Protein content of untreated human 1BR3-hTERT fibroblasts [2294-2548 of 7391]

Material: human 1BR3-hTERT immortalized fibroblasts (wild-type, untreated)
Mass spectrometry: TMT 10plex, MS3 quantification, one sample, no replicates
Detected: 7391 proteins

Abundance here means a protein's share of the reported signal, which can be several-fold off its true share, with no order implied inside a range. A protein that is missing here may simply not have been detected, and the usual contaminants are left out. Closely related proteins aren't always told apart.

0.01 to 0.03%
Gene,Name
ABCB6,ATP-binding cassette sub-family B member 6
ABLIM3,Actin-binding LIM protein 3
ACOT7,Cytosolic acyl coenzyme A thioester hydrolase
ACSL1,Long-chain-fatty-acid--CoA ligase 1
ACTR10,Actin-related protein 10
ACTR1A,Alpha-centractin
ACTR1B,Beta-centractin
ADI1,Acireductone dioxygenase
ADSL,Adenylosuccinate lyase
AFAP1,Actin filament-associated protein 1
AGFG1,Arf-GAP domain and FG repeat-containing protein 1
AKAP11,A-kinase anchor protein 11
ANAPC7,Anaphase-promoting complex subunit 7
ANO6,Anoctamin-6
ANXA4,Annexin A4
APBB1IP,Amyloid beta A4 precursor protein-binding family B member 1-interacting protein
APIP,Methylthioribulose-1-phosphate dehydratase
APOL2,Apolipoprotein L2
APRT,Adenine phosphoribosyltransferase
ARFGAP3,ADP-ribosylation factor GTPase-activating protein 3
ARFGEF2,Brefeldin A-inhibited guanine nucleotide-exchange protein 2
ARHGEF12,Rho guanine nucleotide exchange factor 12
ARIH1,E3 ubiquitin-protein ligase ARIH1
ARL1,ADP-ribosylation factor-like protein 1
ARMCX1,Armadillo repeat-containing X-linked protein 1
ARMT1,Damage-control phosphatase ARMT1
ARPC5L,Actin-related protein 2/3 complex subunit 5-like protein
ASAP1,"Arf-GAP with SH3 domain, ANK repeat and PH domain-containing protein 1"
ATAD2,ATPase family AAA domain-containing protein 2
ATAD3A,ATPase family AAA domain-containing protein 3A
ATG3,Ubiquitin-like-conjugating enzyme ATG3
ATG7,Ubiquitin-like modifier-activating enzyme ATG7
ATP5ME,"ATP synthase F(0) complex subunit e, mitochondrial"
ATP6V1H,V-type proton ATPase subunit H
BAG5,BAG family molecular chaperone regulator 5
BAX,Apoptosis regulator BAX
BCAR3,Breast cancer anti-estrogen resistance protein 3
BIRC5,Baculoviral IAP repeat-containing protein 5
BPNT2,"Golgi-resident adenosine 3',5'-bisphosphate 3'-phosphatase"
BRD2,Bromodomain-containing protein 2
BUD13,BUD13 homolog
CAV2,Caveolin-2
CCDC50,Coiled-coil domain-containing protein 50
CCDC9B,Coiled-coil domain-containing protein 9B
CDC42EP3,Cdc42 effector protein 3
CDCA8,Borealin
CDK4,Cyclin-dependent kinase 4
CKAP2,Cytoskeleton-associated protein 2
CLPP,"ATP-dependent Clp protease proteolytic subunit, mitochondrial"
CNPY4,Protein canopy homolog 4
COG2,Conserved oligomeric Golgi complex subunit 2
COG4,Conserved oligomeric Golgi complex subunit 4
COG7,Conserved oligomeric Golgi complex subunit 7
COPE,Coatomer subunit epsilon
COPS7A,COP9 signalosome complex subunit 7a
COPZ1,Coatomer subunit zeta-1
COTL1,Coactosin-like protein
COX5B,"Cytochrome c oxidase subunit 5B, mitochondrial"
COX7C,"Cytochrome c oxidase subunit 7C, mitochondrial"
CREBBP,CREB-binding protein
CWC27,Spliceosome-associated protein CWC27 homolog
DBI,Acyl-CoA-binding protein
DCAF13,DDB1- and CUL4-associated factor 13
DDAH2,Putative hydrolase DDAH2
DDX31,ATP-dependent DNA helicase DDX31
DECR1,"2,4-dienoyl-CoA reductase [(3E)-enoyl-CoA-producing], mitochondrial"
DENR,Density-regulated protein
DHODH,"Dihydroorotate dehydrogenase (quinone), mitochondrial"
DHRS7,Dehydrogenase/reductase SDR family member 7
DLC1,Rho GTPase-activating protein 7
DNAJA3,"DnaJ homolog subfamily A member 3, mitochondrial"
DNAJB6,DnaJ homolog subfamily B member 6
ECI2,Enoyl-CoA delta isomerase 2
ECM1,Extracellular matrix protein 1
EIF4ENIF1,Eukaryotic translation initiation factor 4E transporter
ERGIC1,Endoplasmic reticulum-Golgi intermediate compartment protein 1
ERLIN2,Erlin-2
ESF1,ESF1 homolog
FAM177A1,Protein FAM177A1
FAM91A1,Protein FAM91A1
GALK1,Galactokinase
GALNT7,N-acetylgalactosaminyltransferase 7
GDA,Guanine deaminase
GET3,ATPase GET3
GGH,Gamma-glutamyl hydrolase
GINS3,DNA replication complex GINS protein PSF3
GLB1,Beta-galactosidase
GMDS,"GDP-mannose 4,6 dehydratase"
GNL1,Guanine nucleotide-binding protein-like 1
GOLPH3,Golgi phosphoprotein 3
GTPBP1,GTP-binding protein 1
HAGH,"Hydroxyacylglutathione hydrolase, mitochondrial"
HELLS,Lymphoid-specific helicase
HEXA,Beta-hexosaminidase subunit alpha
HGH1,Protein HGH1 homolog
HIRIP3,HIRA-interacting protein 3
ILVBL,2-hydroxyacyl-CoA lyase 2
ISY1,Pre-mRNA-splicing factor ISY1 homolog
ITGA4,Integrin alpha-4
KIF3B,Kinesin-like protein KIF3B
KNOP1,Lysine-rich nucleolar protein 1
KPNA4,Importin subunit alpha-3
LEMD2,LEM domain-containing protein 2
LNPEP,Leucyl-cystinyl aminopeptidase
LRBA,Lipopolysaccharide-responsive and beige-like anchor protein
LRRC40,Leucine-rich repeat-containing protein 40
LRRC8A,Volume-regulated anion channel subunit LRRC8A
LSM12,Protein LSM12
LSM6,U6 snRNA-associated Sm-like protein LSm6
LTV1,Protein LTV1 homolog
MAP3K20,Mitogen-activated protein kinase kinase kinase 20
MBD1,Methyl-CpG-binding domain protein 1
MBOAT7,Membrane-bound acylglycerophosphatidylinositol O-acyltransferase MBOAT7
MCTS1,Malignant T-cell-amplified sequence 1
ME2,"NAD-dependent malic enzyme, mitochondrial"
MFN1,Mitofusin-1
MICAL2,[F-actin]-monooxygenase MICAL2
MICAL3,[F-actin]-monooxygenase MICAL3
MOSPD2,Motile sperm domain-containing protein 2
MRPL13,Large ribosomal subunit protein uL13m
MRPL15,Large ribosomal subunit protein uL15m
MRPL16,Large ribosomal subunit protein uL16m
MRPL40,Large ribosomal subunit protein mL40
MRPL58,Large ribosomal subunit protein mL62
MRPS15,Small ribosomal subunit protein uS15m
MRPS18A,Large ribosomal subunit protein mL66
MT-CO2,Cytochrome c oxidase subunit 2
MTCL2,Microtubule cross-linking factor 2
MTMR6,"Phosphatidylinositol-3,5-bisphosphate 3-phosphatase MTMR6"
NACC1,Nucleus accumbens-associated protein 1
NAXE,NAD(P)H-hydrate epimerase
NBR1,Next to BRCA1 gene 1 protein
NDUFB10,NADH dehydrogenase [ubiquinone] 1 beta subcomplex subunit 10
NDUFB6,NADH dehydrogenase [ubiquinone] 1 beta subcomplex subunit 6
NDUFV1,"NADH dehydrogenase [ubiquinone] flavoprotein 1, mitochondrial"
NR2F2,COUP transcription factor 2
NUP85,Nuclear pore complex protein Nup85
NUSAP1,Nucleolar and spindle-associated protein 1
NUTF2,Nuclear transport factor 2
OCRL,Inositol polyphosphate 5-phosphatase OCRL
OGFOD1,Prolyl 3-hydroxylase OGFOD1
ORC5,Origin recognition complex subunit 5
OTUD4,OTU domain-containing protein 4
PACSIN3,Protein kinase C and casein kinase substrate in neurons protein 3
PARD3,Partitioning defective 3 homolog
PARVB,Beta-parvin
PATL1,Protein PAT1 homolog 1
PCLAF,PCNA-associated factor
PEPD,Xaa-Pro dipeptidase
PFDN4,Prefoldin subunit 4
PI4K2A,Phosphatidylinositol 4-kinase type 2-alpha
PI4KA,Phosphatidylinositol 4-kinase alpha
PLPBP,Pyridoxal phosphate homeostasis protein
PLRG1,Pleiotropic regulator 1
PNKP,Bifunctional polynucleotide phosphatase/kinase
POLR1B,DNA-directed RNA polymerase I subunit RPA2
POLR1C,DNA-directed RNA polymerases I and III subunit RPAC1
POLR1E,DNA-directed RNA polymerase I subunit RPA49
POLR2C,DNA-directed RNA polymerase II subunit RPB3
PPAN,Suppressor of SWI4 1 homolog
PPIL3,Peptidyl-prolyl cis-trans isomerase-like 3
PPP1R21,Protein phosphatase 1 regulatory subunit 21
PPP6C,Serine/threonine-protein phosphatase 6 catalytic subunit
PRPSAP1,Phosphoribosyl pyrophosphate synthase-associated protein 1
PRPSAP2,Phosphoribosyl pyrophosphate synthase-associated protein 2
PSMB3,Proteasome subunit beta type-3
PTGFRN,Prostaglandin F2 receptor negative regulator
QNG1,Queuosine 5'-phosphate N-glycosylase/hydrolase
QTRT1,Queuine tRNA-ribosyltransferase catalytic subunit 1
RAB11FIP5,Rab11 family-interacting protein 5
RAB21,Ras-related protein Rab-21
RABEP2,Rab GTPase-binding effector protein 2
RABGGTB,Geranylgeranyl transferase type-2 subunit beta
RABL6,Rab-like protein 6
RALA,Ras-related protein Ral-A
RANBP6,Ran-binding protein 6
RBM27,RNA-binding protein 27
REXO2,"Oligoribonuclease, mitochondrial"
RHOA,Transforming protein RhoA
RHOG,Rho-related GTP-binding protein RhoG
RIN1,Ras and Rab interactor 1
RIOX1,Ribosomal oxygenase 1
RIPOR1,Rho family-interacting cell polarization regulator 1
RPRD2,Regulation of nuclear pre-mRNA domain-containing protein 2
RPUSD2,Pseudouridylate synthase RPUSD2
RTCA,RNA 3'-terminal phosphate cyclase
S100A11,Protein S100-A11
SARNP,SAP domain-containing ribonucleoprotein
SCFD2,Sec1 family domain-containing protein 2
SDCBP,Syntenin-1
SEC11A,Signal peptidase complex catalytic subunit SEC11A
SEC24A,Protein transport protein Sec24A
SEC61B,Protein transport protein Sec61 subunit beta
SEPTIN10,Septin-10
SH3D19,SH3 domain-containing protein 19
SH3GLB2,Endophilin-B2
SHC1,SHC-transforming protein 1
SIPA1L1,Signal-induced proliferation-associated 1-like protein 1
SIPA1L3,Signal-induced proliferation-associated 1-like protein 3
SLC16A1,Monocarboxylate transporter 1
SLC25A12,"Electrogenic aspartate/glutamate antiporter SLC25A12, mitochondrial"
SLC25A22,Mitochondrial glutamate carrier 1
SLC39A10,Zinc transporter ZIP10
SLIRP,"SRA stem-loop-interacting RNA-binding protein, mitochondrial"
SMARCB1,SWI/SNF-related matrix-associated actin-dependent regulator of chromatin subfamily B member 1
SMC5,Structural maintenance of chromosomes protein 5
SNRPB2,U2 small nuclear ribonucleoprotein B''
SNRPD3,Small nuclear ribonucleoprotein Sm D3
SNU13,NHP2-like protein 1
SORBS3,Vinexin
SPCS3,Signal peptidase complex subunit 3
SPECC1,Cytospin-B
SPTLC2,Serine palmitoyltransferase 2
SREK1,Splicing regulatory glutamine/lysine-rich protein 1
SRFBP1,Serum response factor-binding protein 1
SRGAP2,SLIT-ROBO Rho GTPase-activating protein 2
SRSF5,Serine/arginine-rich splicing factor 5
SRSF7,Serine/arginine-rich splicing factor 7
STARD13,StAR-related lipid transfer protein 13
SUN1,SUN domain-containing protein 1
TBC1D23,TBC1 domain family member 23
TBC1D4,TBC1 domain family member 4
TBCB,Tubulin-folding cofactor B
TBK1,Serine/threonine-protein kinase TBK1
TCEAL3,Transcription elongation factor A protein-like 3
THUMPD1,THUMP domain-containing protein 1
THYN1,Thymocyte nuclear protein 1
TIAL1,Nucleolysin TIAR
TMA16,Translation machinery-associated protein 16
TMEM165,Putative divalent cation/proton antiporter TMEM165
TPBG,Trophoblast glycoprotein
TRAM2,Translocating chain-associated membrane protein 2
TRIM26,Tripartite motif-containing protein 26
TRIP4,Activating signal cointegrator 1
TRMT1,tRNA (guanine(26)-N(2))-dimethyltransferase
TSNAX,Translin-associated protein X
TUBGCP3,Gamma-tubulin complex component 3
TUT7,Terminal uridylyltransferase 7
UBA7,Ubiquitin-like modifier-activating enzyme 7
UBE2I,SUMO-conjugating enzyme UBC9
UBFD1,Ubiquitin domain-containing protein UBFD1
UBLCP1,Ubiquitin-like domain-containing CTD phosphatase 1
USP11,Ubiquitin carboxyl-terminal hydrolase 11
USP4,Ubiquitin carboxyl-terminal hydrolase 4
VAPB,Vesicle-associated membrane protein-associated protein B/C
VIPAS39,Spermatogenesis-defective protein 39 homolog
VPS29,Vacuolar protein sorting-associated protein 29
VPS45,Vacuolar protein sorting-associated protein 45
VPS4A,Vacuolar protein sorting-associated protein 4A
WBP4,WW domain-binding protein 4
WDR26,WD repeat-containing protein 26
XPO4,Exportin-4
XRCC4,DNA repair protein XRCC4
YAP1,Transcriptional coactivator YAP1
ZRANB2,Zinc finger Ran-binding domain-containing protein 2